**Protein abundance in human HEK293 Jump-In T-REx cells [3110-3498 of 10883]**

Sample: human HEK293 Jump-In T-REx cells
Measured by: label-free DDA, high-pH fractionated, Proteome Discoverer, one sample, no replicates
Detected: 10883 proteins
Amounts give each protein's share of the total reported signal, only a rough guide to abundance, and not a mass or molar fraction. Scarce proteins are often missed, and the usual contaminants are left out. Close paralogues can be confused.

rank,symbol,name,amount (ppm)
3110,CAB39,Calcium-binding protein 39,45
3111,TSG101,Tumor susceptibility gene 101 protein,45
3112,SENP3,Sentrin-specific protease 3,45
3113,MIA2,Melanoma inhibitory activity protein 2,45
3114,FN3KRP,Ketosamine-3-kinase,45
3115,CASP8,Caspase-8,45
3116,DAD1,Dolichyl-diphosphooligosaccharide--protein glycosyltransferase subunit DAD1,45
3117,NOP16,Nucleolar protein 16,45
3118,SPOUT1,28S rRNA (uridine-N(3))-methyltransferase,45
3119,DNAJC21,DnaJ homolog subfamily C member 21,45
3120,CYFIP2,Cytoplasmic FMR1-interacting protein 2,45
3121,RBM19,Probable RNA-binding protein 19,45
3122,NUBPL,Iron-sulfur cluster transfer protein NUBPL,45
3123,MGME1,Mitochondrial genome maintenance exonuclease 1,45
3124,AGRN,Agrin,45
3125,NUDT9,"ADP-ribose pyrophosphatase, mitochondrial",45
3126,MAPRE3,Microtubule-associated protein RP/EB family member 3,45
3127,PSMD5,26S proteasome non-ATPase regulatory subunit 5,45
3128,EED,Polycomb protein EED,45
3129,NCK1,SH2/SH3 adapter protein NCK1,45
3130,WDR55,WD repeat-containing protein 55,45
3131,RPS6KB1,Ribosomal protein S6 kinase beta-1,45
3132,NDUFB5,"NADH dehydrogenase [ubiquinone] 1 beta subcomplex subunit 5, mitochondrial",45
3133,TPP1,Tripeptidyl-peptidase 1,45
3134,TUBA1A,Tubulin alpha-1A chain,45
3135,SMARCA2,SWI/SNF-related matrix-associated actin-dependent regulator of chromatin subfamily A member 2,45
3136,STAU2,Double-stranded RNA-binding protein Staufen homolog 2,45
3137,MORC2,ATPase MORC2,45
3138,NISCH,Nischarin,44
3139,NTMT1,N-terminal Xaa-Pro-Lys N-methyltransferase 1,44
3140,NDUFA8,NADH dehydrogenase [ubiquinone] 1 alpha subcomplex subunit 8,44
3141,PFDN1,Prefoldin subunit 1,44
3142,LANCL2,LanC-like protein 2,44
3143,RAB23,Ras-related protein Rab-23,44
3144,UFSP2,Ufm1-specific protease 2,44
3145,MAN2A1,Alpha-mannosidase 2,44
3146,ATG2B,Autophagy-related protein 2 homolog B,44
3147,CTSZ,Cathepsin Z,44
3148,LAMP1,Lysosome-associated membrane glycoprotein 1,44
3149,GRK6,G protein-coupled receptor kinase 6,44
3150,NUDCD3,NudC domain-containing protein 3,44
3151,HMMR,Hyaluronan mediated motility receptor,44
3152,SSR1,Translocon-associated protein subunit alpha,44
3153,RICTOR,Rapamycin-insensitive companion of mTOR,44
3154,UBFD1,Ubiquitin domain-containing protein UBFD1,44
3155,TMA16,Translation machinery-associated protein 16,44
3156,ARHGAP29,Rho GTPase-activating protein 29,44
3157,HMGCL,"Hydroxymethylglutaryl-CoA lyase, mitochondrial",44
3158,RSBN1L,Lysine-specific demethylase RSBN1L,44
3159,PRKACA,cAMP-dependent protein kinase catalytic subunit alpha,44
3160,MRPS14,Small ribosomal subunit protein uS14m,44
3161,SCCPDH,Saccharopine dehydrogenase-like oxidoreductase,44
3162,SMG8,Nonsense-mediated mRNA decay factor SMG8,44
3163,HECTD4,Probable E3 ubiquitin-protein ligase HECTD4,44
3164,YTHDF2,YTH domain-containing family protein 2,44
3165,CCDC25,Coiled-coil domain-containing protein 25,44
3166,RRP8,Ribosomal RNA-processing protein 8,44
3167,SMARCD1,SWI/SNF-related matrix-associated actin-dependent regulator of chromatin subfamily D member 1,44
3168,OSTM1,Osteopetrosis-associated transmembrane protein 1,44
3169,PODXL,Podocalyxin,44
3170,RPS6KA5,Ribosomal protein S6 kinase alpha-5,44
3171,MYH14,Myosin-14,44
3172,CHMP1B,Charged multivesicular body protein 1b,44
3173,PCNP,PEST proteolytic signal-containing nuclear protein,44
3174,POLR2D,DNA-directed RNA polymerase II subunit RPB4,44
3175,BUB1,Mitotic checkpoint serine/threonine-protein kinase BUB1,44
3176,TTI2,TELO2-interacting protein 2,44
3177,RB1CC1,RB1-inducible coiled-coil protein 1,44
3178,STEAP3,Metalloreductase STEAP3,44
3179,ZNF629,Zinc finger protein 629,44
3180,UBE3A,Ubiquitin-protein ligase E3A,44
3181,ANKZF1,tRNA endonuclease ANKZF1,44
3182,SCAF4,SR-related and CTD-associated factor 4,43
3183,BACC1,BPTF-associated chromatin complex component 1,43
3184,ACSF2,"Medium-chain acyl-CoA ligase ACSF2, mitochondrial",43
3185,OPTN,Optineurin,43
3186,RAB10,Ras-related protein Rab-10,43
3187,TOM1L1,TOM1-like protein 1,43
3188,GAMT,Guanidinoacetate N-methyltransferase,43
3189,BABAM2,BRISC and BRCA1-A complex member 2,43
3190,PHACTR4,Phosphatase and actin regulator 4,43
3191,STRIP1,Striatin-interacting protein 1,43
3192,TSPYL1,Testis-specific Y-encoded-like protein 1,43
3193,HEXA,Beta-hexosaminidase subunit alpha,43
3194,BRD8,Bromodomain-containing protein 8,43
3195,TUT7,Terminal uridylyltransferase 7,43
3196,SLC30A1,Proton-coupled zinc antiporter SLC30A1,43
3197,SMARCAL1,SWI/SNF-related matrix-associated actin-dependent regulator of chromatin subfamily A-like protein 1,43
3198,URI1,Unconventional prefoldin RPB5 interactor 1,43
3199,PPFIBP1,Liprin-beta-1,43
3200,LYN,Tyrosine-protein kinase Lyn,43
3201,TAX1BP1,Tax1-binding protein 1,43
3202,ATP2C1,Calcium-transporting ATPase type 2C member 1,43
3203,SDAD1,Protein SDA1 homolog,43
3204,KIF7,Kinesin-like protein KIF7,43
3205,GLMN,Glomulin,43
3206,CARNMT1,Carnosine N-methyltransferase,43
3207,MRPL4,Large ribosomal subunit protein uL4m,43
3208,UBAC2,Ubiquitin-associated domain-containing protein 2,43
3209,CASC3,Protein CASC3,43
3210,RALBP1,RalA-binding protein 1,43
3211,PALS1,Protein PALS1,43
3212,RECQL4,ATP-dependent DNA helicase Q4,43
3213,PDCD10,Programmed cell death protein 10,43
3214,NME3,Nucleoside diphosphate kinase 3,43
3215,ORC5,Origin recognition complex subunit 5,43
3216,HMGA2,High mobility group protein HMGI-C,43
3217,ARFGEF2,Brefeldin A-inhibited guanine nucleotide-exchange protein 2,43
3218,PPCS,Phosphopantothenate--cysteine ligase,43
3219,TATDN1,Deoxyribonuclease TATDN1,42
3220,OSBPL6,Oxysterol-binding protein-related protein 6,42
3221,GSK3B,Glycogen synthase kinase-3 beta,42
3222,IFT27,Intraflagellar transport protein 27 homolog,42
3223,MPZL1,Myelin protein zero-like protein 1,42
3224,FN1,Fibronectin,42
3225,SNTB2,Beta-2-syntrophin,42
3226,EARS2,"Nondiscriminating glutamyl-tRNA synthetase EARS2, mitochondrial",42
3227,RPUSD2,Pseudouridylate synthase RPUSD2,42
3228,HELZ2,3'-5' exoribonuclease HELZ2,42
3229,AFG2A,ATPase family gene 2 protein homolog A,42
3230,ZC3H13,Zinc finger CCCH domain-containing protein 13,42
3231,EHBP1,EH domain-binding protein 1,42
3232,ATP5F1D,"ATP synthase F(1) complex subunit delta, mitochondrial",42
3233,MKRN2,E3 ubiquitin-protein ligase makorin-2,42
3234,SAMD4B,Protein Smaug homolog 2,42
3235,ZNF787,Zinc finger protein 787,42
3236,UBR7,Putative E3 ubiquitin-protein ligase UBR7,42
3237,PTK2,Focal adhesion kinase 1,42
3238,TAMM41,"Phosphatidate cytidylyltransferase, mitochondrial",42
3239,GALE,UDP-glucose 4-epimerase,42
3240,ARID1B,AT-rich interactive domain-containing protein 1B,42
3241,NAA30,N-alpha-acetyltransferase 30,42
3242,PPP6C,Serine/threonine-protein phosphatase 6 catalytic subunit,42
3243,NSUN6,tRNA (cytosine(72)-C(5))-methyltransferase NSUN6,42
3244,SETD3,Actin-histidine N-methyltransferase,42
3245,VPS33A,Vacuolar protein sorting-associated protein 33A,42
3246,TAF6,Transcription initiation factor TFIID subunit 6,42
3247,CCDC14,Coiled-coil domain-containing protein 14,42
3248,OCLN,Occludin,42
3249,MME,Neprilysin,42
3250,ERAL1,"GTPase Era, mitochondrial",42
3251,RABGEF1,Rab5 GDP/GTP exchange factor,42
3252,NDUFAF3,NADH dehydrogenase [ubiquinone] 1 alpha subcomplex assembly factor 3,42
3253,GGA1,ADP-ribosylation factor-binding protein GGA1,42
3254,NFKB1,Nuclear factor NF-kappa-B p105 subunit,42
3255,LIMD1,LIM domain-containing protein 1,42
3256,BCAR3,Breast cancer anti-estrogen resistance protein 3,42
3257,DNAJB12,DnaJ homolog subfamily B member 12,42
3258,RIOK3,Serine/threonine-protein kinase RIO3,42
3259,GPATCH8,G patch domain-containing protein 8,42
3260,ZNF24,Zinc finger protein 24,42
3261,SLC2A1,"Solute carrier family 2, facilitated glucose transporter member 1",42
3262,USP13,Ubiquitin carboxyl-terminal hydrolase 13,42
3263,REXO2,"Oligoribonuclease, mitochondrial",41
3264,ECE1,Endothelin-converting enzyme 1,41
3265,TARBP2,RISC-loading complex subunit TARBP2,41
3266,SRP19,Signal recognition particle 19 kDa protein,41
3267,DHX33,ATP-dependent RNA helicase DHX33,41
3268,ESPL1,Separin,41
3269,ALAD,Delta-aminolevulinic acid dehydratase,41
3270,INTS7,Integrator complex subunit 7,41
3271,VPS50,Syndetin,41
3272,THYN1,Thymocyte nuclear protein 1,41
3273,AUH,"Methylglutaconyl-CoA hydratase, mitochondrial",41
3274,CFDP1,Craniofacial development protein 1,41
3275,CDK16,Cyclin-dependent kinase 16,41
3276,INPP5F,Phosphatidylinositide phosphatase SAC2,41
3277,SPECC1,Cytospin-B,41
3278,CGGBP1,CGG triplet repeat-binding protein 1,41
3279,DCP1B,mRNA-decapping enzyme 1B,41
3280,PQBP1,Polyglutamine-binding protein 1,41
3281,FAHD1,"Oxaloacetate tautomerase FAHD1, mitochondrial",41
3282,KIF1B,Kinesin-like protein KIF1B,41
3283,NDUFS4,"NADH dehydrogenase [ubiquinone] iron-sulfur protein 4, mitochondrial",41
3284,YES1,Tyrosine-protein kinase Yes,41
3285,FNDC3A,Fibronectin type-III domain-containing protein 3A,41
3286,GTPBP10,GTP-binding protein 10,41
3287,PRCP,Lysosomal Pro-X carboxypeptidase,41
3288,TEX264,Testis-expressed protein 264,41
3289,DNAAF10,Dynein axonemal assembly factor 10,41
3290,PCCA,"Propionyl-CoA carboxylase alpha chain, mitochondrial",41
3291,ADAM9,Disintegrin and metalloproteinase domain-containing protein 9,41
3292,SURF2,Surfeit locus protein 2,41
3293,TIMM29,Mitochondrial import inner membrane translocase subunit Tim29,41
3294,DCPS,m7GpppX diphosphatase,41
3295,DHTKD1,2-oxoadipate dehydrogenase complex component E1,41
3296,QSER1,Glutamine and serine-rich protein 1,41
3297,PRKCD,Protein kinase C delta type,41
3298,VPS11,Vacuolar protein sorting-associated protein 11 homolog,41
3299,GNB1L,Guanine nucleotide-binding protein subunit beta-like protein 1,41
3300,MRPL48,Large ribosomal subunit protein mL48,41
3301,MRPS28,Small ribosomal subunit protein bS1m,41
3302,FAM83H,Protein FAM83H,41
3303,ACBD5,Acyl-CoA-binding domain-containing protein 5,41
3304,KDM2A,Lysine-specific demethylase 2A,41
3305,OSBPL3,Oxysterol-binding protein-related protein 3,40
3306,HAX1,HCLS1-associated protein X-1,40
3307,KIAA1671,Uncharacterized protein KIAA1671,40
3308,MARK3,MAP/microtubule affinity-regulating kinase 3,40
3309,SORT1,Sortilin,40
3310,NUF2,Kinetochore protein Nuf2,40
3311,BCAR1,Breast cancer anti-estrogen resistance protein 1,40
3312,STT3B,Dolichyl-diphosphooligosaccharide--protein glycosyltransferase subunit STT3B,40
3313,MRPS10,Small ribosomal subunit protein uS10m,40
3314,TRAPPC6B,Trafficking protein particle complex subunit 6B,40
3315,PPIL3,Peptidyl-prolyl cis-trans isomerase-like 3,40
3316,AGO2,Protein argonaute-2,40
3317,POLR3C,DNA-directed RNA polymerase III subunit RPC3,40
3318,RBM42,RNA-binding protein 42,40
3319,TIGAR,"Fructose-2,6-bisphosphatase TIGAR",40
3320,ARL6IP1,ADP-ribosylation factor-like protein 6-interacting protein 1,40
3321,NELFCD,Negative elongation factor C/D,40
3322,CACNA2D1,Voltage-dependent calcium channel subunit alpha-2/delta-1,40
3323,FSAF1,40S small subunit processome assembly factor 1,40
3324,ZMYND8,MYND-type zinc finger-containing chromatin reader ZMYND8,40
3325,CTH,Cystathionine gamma-lyase,40
3326,LRATD2,Protein LRATD2,40
3327,SAAL1,Protein SAAL1,40
3328,NUDCD2,NudC domain-containing protein 2,40
3329,CEP41,Centrosomal protein of 41 kDa,40
3330,APLP2,Amyloid beta precursor like protein 2,40
3331,PAXIP1,PAX-interacting protein 1,40
3332,WDR91,WD repeat-containing protein 91,40
3333,PGRMC2,Membrane-associated progesterone receptor component 2,40
3334,URB2,Unhealthy ribosome biogenesis protein 2 homolog,40
3335,MBD3,Methyl-CpG-binding domain protein 3,40
3336,ACTMAP,Actin maturation protease,40
3337,WASF1,Actin-binding protein WASF1,40
3338,MICU1,"Calcium uptake protein 1, mitochondrial",40
3339,ATP5PF,"ATP synthase peripheral stalk subunit F6, mitochondrial",40
3340,NFU1,"NFU1 iron-sulfur cluster scaffold homolog, mitochondrial",40
3341,FAM111B,Serine protease FAM111B,40
3342,ARID4B,AT-rich interactive domain-containing protein 4B,40
3343,POLB,DNA polymerase beta,40
3344,CARHSP1,Calcium-regulated heat-stable protein 1,40
3345,DDX55,ATP-dependent RNA helicase DDX55,40
3346,GID8,Glucose-induced degradation protein 8 homolog,40
3347,CAND2,Cullin-associated NEDD8-dissociated protein 2,40
3348,MRPL20,Large ribosomal subunit protein bL20m,40
3349,ATE1,Arginyl-tRNA--protein transferase 1,40
3350,PIGT,GPI-anchor transamidase component PIGT,40
3351,SLMAP,Sarcolemmal membrane-associated protein,40
3352,TSPAN6,Tetraspanin-6,40
3353,METTL1,tRNA (guanine-N(7)-)-methyltransferase,40
3354,POLR2G,DNA-directed RNA polymerase II subunit RPB7,40
3355,RAD18,E3 ubiquitin-protein ligase RAD18,40
3356,SLAIN2,SLAIN motif-containing protein 2,39
3357,SPC25,Kinetochore protein Spc25,39
3358,SRC,Proto-oncogene tyrosine-protein kinase Src,39
3359,CCNK,Cyclin-K,39
3360,BEND3,BEN domain-containing protein 3,39
3361,SYNRG,Synergin gamma,39
3362,TUBGCP4,Gamma-tubulin complex component 4,39
3363,WDFY1,WD repeat and FYVE domain-containing protein 1,39
3364,MELTF,Melanotransferrin,39
3365,ARFGEF1,Brefeldin A-inhibited guanine nucleotide-exchange protein 1,39
3366,NSA2,Ribosome biogenesis protein NSA2 homolog,39
3367,RPF1,Ribosome production factor 1,39
3368,SKP2,S-phase kinase-associated protein 2,39
3369,IRS1,Insulin receptor substrate 1,39
3370,RIOK1,Serine/threonine-protein kinase RIO1,39
3371,SLC35B2,Adenosine 3'-phospho 5'-phosphosulfate transporter 1,39
3372,ARL2,ADP-ribosylation factor-like protein 2,39
3373,PHPT1,14 kDa phosphohistidine phosphatase,39
3374,TRABD,TraB domain-containing protein,39
3375,RSF1,Remodeling and spacing factor 1,39
3376,ANAPC2,Anaphase-promoting complex subunit 2,39
3377,PHKB,Phosphorylase b kinase regulatory subunit beta,39
3378,RIPK1,Receptor-interacting serine/threonine-protein kinase 1,39
3379,CAP2,Adenylyl cyclase-associated protein 2,39
3380,LSM6,U6 snRNA-associated Sm-like protein LSm6,39
3381,SMARCAD1,SWI/SNF-related matrix-associated actin-dependent regulator of chromatin subfamily A containing DEAD/H box 1,39
3382,NCOR2,Nuclear receptor corepressor 2,39
3383,FOXK1,Forkhead box protein K1,39
3384,RPUSD3,Mitochondrial mRNA pseudouridine synthase RPUSD3,39
3385,CDC20,Cell division cycle protein 20 homolog,39
3386,NDUFB8,"NADH dehydrogenase [ubiquinone] 1 beta subcomplex subunit 8, mitochondrial",39
3387,PDK3,"[Pyruvate dehydrogenase (acetyl-transferring)] kinase isozyme 3, mitochondrial",39
3388,ZSWIM8,Zinc finger SWIM domain-containing protein 8,39
3389,STAM,Signal transducing adapter molecule 1,39
3390,PPOX,Protoporphyrinogen oxidase,39
3391,TRIP4,Activating signal cointegrator 1,39
3392,FRYL,Protein furry homolog-like,39
3393,TYSND1,Peroxisomal leader peptide-processing protease,39
3394,DMXL1,DmX-like protein 1,39
3395,LENG8,Leukocyte receptor cluster member 8,39
3396,CCZ1B,Vacuolar fusion protein CCZ1 homolog B,39
3397,CCDC43,Coiled-coil domain-containing protein 43,39
3398,ZBTB10,Zinc finger and BTB domain-containing protein 10,39
3399,SH3BP1,SH3 domain-binding protein 1,39
3400,ATP6V1C1,V-type proton ATPase subunit C 1,39
3401,ARHGAP12,Rho GTPase-activating protein 12,39
3402,TYK2,Non-receptor tyrosine-protein kinase TYK2,39
3403,ADGRL2,Adhesion G protein-coupled receptor L2,39
3404,PCCB,"Propionyl-CoA carboxylase beta chain, mitochondrial",39
3405,DYNLL2,"Dynein light chain 2, cytoplasmic",39
3406,RIOK2,Serine/threonine-protein kinase RIO2,39
3407,TOP3B,DNA topoisomerase 3-beta-1,38
3408,TRMT6,tRNA (adenine(58)-N(1))-methyltransferase non-catalytic subunit TRM6,38
3409,SAP18,Histone deacetylase complex subunit SAP18,38
3410,PHKG2,"Phosphorylase b kinase gamma catalytic chain, liver/testis isoform",38
3411,TIMM23B,Mitochondrial import inner membrane translocase subunit Tim23B,38
3412,CD81,CD81 antigen,38
3413,TPD52L1,Tumor protein D53,38
3414,MRPS23,Small ribosomal subunit protein mS23,38
3415,UBR1,E3 ubiquitin-protein ligase UBR1,38
3416,PUM2,Pumilio homolog 2,38
3417,TMED4,Transmembrane emp24 domain-containing protein 4,38
3418,SMYD5,Protein-lysine N-trimethyltransferase SMYD5,38
3419,DEGS1,Sphingolipid delta(4)-desaturase DES1,38
3420,SFT2D3,Vesicle transport protein SFT2C,38
3421,RPRD1B,Regulation of nuclear pre-mRNA domain-containing protein 1B,38
3422,TIMM13,Mitochondrial import inner membrane translocase subunit Tim13,38
3423,MRPL53,Large ribosomal subunit protein mL53,38
3424,NCDN,Neurochondrin,38
3425,KAT6A,Histone acetyltransferase KAT6A,38
3426,RANBP9,Ran-binding protein 9,38
3427,IRF3,Interferon regulatory factor 3,38
3428,DGCR8,Microprocessor complex subunit DGCR8,38
3429,PLBD2,Putative phospholipase B-like 2,38
3430,MRPL18,Large ribosomal subunit protein uL18m,38
3431,RCC1L,RCC1-like G exchanging factor-like protein,38
3432,PTRHD1,Putative peptidyl-tRNA hydrolase PTRHD1,38
3433,CBFB,Core-binding factor subunit beta,38
3434,MTX2,Metaxin-2,38
3435,MTG1,Mitochondrial ribosome-associated GTPase 1,38
3436,BRCA1,Breast cancer type 1 susceptibility protein,38
3437,TRA2A,Transformer-2 protein homolog alpha,38
3438,CHD3,Chromodomain-helicase-DNA-binding protein 3,38
3439,USP25,Ubiquitin carboxyl-terminal hydrolase 25,38
3440,ATG3,Ubiquitin-like-conjugating enzyme ATG3,38
3441,KPNA1,Importin subunit alpha-5,38
3442,MPC2,Mitochondrial pyruvate carrier 2,38
3443,MARCHF5,E3 ubiquitin-protein ligase MARCHF5,38
3444,LZIC,Protein LZIC,38
3445,TTC5,Tetratricopeptide repeat protein 5,38
3446,KYNU,Kynureninase,38
3447,AKT1,RAC-alpha serine/threonine-protein kinase,38
3448,ANAPC4,Anaphase-promoting complex subunit 4,38
3449,PLAUR,Urokinase plasminogen activator surface receptor,38
3450,LIN28B,Protein lin-28 homolog B,38
3451,PHF5A,PHD finger-like domain-containing protein 5A,38
3452,RFK,Riboflavin kinase,38
3453,ARHGAP21,Rho GTPase-activating protein 21,38
3454,WDR41,WD repeat-containing protein 41,38
3455,DRAP1,Dr1-associated corepressor,38
3456,AHCYL2,Adenosylhomocysteinase 3,38
3457,GPX1,Glutathione peroxidase 1,37
3458,MED14,Mediator of RNA polymerase II transcription subunit 14,37
3459,MCCC1,"Methylcrotonoyl-CoA carboxylase subunit alpha, mitochondrial",37
3460,SLX9,Ribosome biogenesis protein SLX9 homolog,37
3461,RAB13,Ras-related protein Rab-13,37
3462,RHEB,GTP-binding protein Rheb,37
3463,DUSP11,RNA/RNP complex-1-interacting phosphatase,37
3464,PSME3IP1,PSME3-interacting protein,37
3465,SGTB,Small glutamine-rich tetratricopeptide repeat-containing protein beta,37
3466,INTS4,Integrator complex subunit 4,37
3467,MRPL2,Large ribosomal subunit protein uL2m,37
3468,MORF4L1,Mortality factor 4-like protein 1,37
3469,HAUS1,HAUS augmin-like complex subunit 1,37
3470,VPS36,Vacuolar protein-sorting-associated protein 36,37
3471,ASCC2,Activating signal cointegrator 1 complex subunit 2,37
3472,UBXN4,UBX domain-containing protein 4,37
3473,MGST1,Microsomal glutathione S-transferase 1,37
3474,EMC2,ER membrane protein complex subunit 2,37
3475,DTD1,D-aminoacyl-tRNA deacylase 1,37
3476,CCNB2,G2/mitotic-specific cyclin-B2,37
3477,UBXN8,UBX domain-containing protein 8,37
3478,MIOS,GATOR2 complex protein MIOS,37
3479,VPS28,Vacuolar protein sorting-associated protein 28 homolog,37
3480,ATP11C,Phospholipid-transporting ATPase IG,37
3481,ZWINT,Outer kinetochore KNL1 complex subunit ZWINT,37
3482,ARFGAP2,ADP-ribosylation factor GTPase-activating protein 2,37
3483,ACY1,Aminoacylase-1,37
3484,PSMG2,Proteasome assembly chaperone 2,37
3485,MPG,DNA-3-methyladenine glycosylase,37
3486,KIDINS220,Kinase D-interacting substrate of 220 kDa,37
3487,MAK16,Protein MAK16 homolog,37
3488,MAN1A1,"Mannosyl-oligosaccharide 1,2-alpha-mannosidase IA",37
3489,ADPGK,ADP-dependent glucokinase,37
3490,GALM,Galactose mutarotase,37
3491,EVPL,Envoplakin,37
3492,STYX,Serine/threonine/tyrosine-interacting protein,37
3493,GGCX,Vitamin K-dependent gamma-carboxylase,37
3494,NEU1,Sialidase-1,37
3495,CHD7,Chromodomain-helicase-DNA-binding protein 7,37
3496,GPSM1,G-protein-signaling modulator 1,37
3497,TFB1M,"Dimethyladenosine transferase 1, mitochondrial",37
3498,ENY2,Transcription and mRNA export factor ENY2,37